LOC100283433 – Cysteine protease5, Zea mays [B6TIC7]

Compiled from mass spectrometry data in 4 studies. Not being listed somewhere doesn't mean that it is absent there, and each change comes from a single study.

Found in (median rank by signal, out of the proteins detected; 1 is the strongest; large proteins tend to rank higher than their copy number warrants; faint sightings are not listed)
root (Zea mays with Herbaspirillum seropedicae): rank 490 of 1000 (1 study)
root: rank 1400 of 2200 (1 study)

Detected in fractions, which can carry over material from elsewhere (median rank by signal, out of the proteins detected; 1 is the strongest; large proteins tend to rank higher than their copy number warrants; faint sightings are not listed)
root, soluble fraction: rank 270 of 1100 (1 study)

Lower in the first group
drought (10 days) vs well-watered, in inbred B73, in RuBisCO-depleted leaf extracts of maize inbred B73: 2.6× (n=3)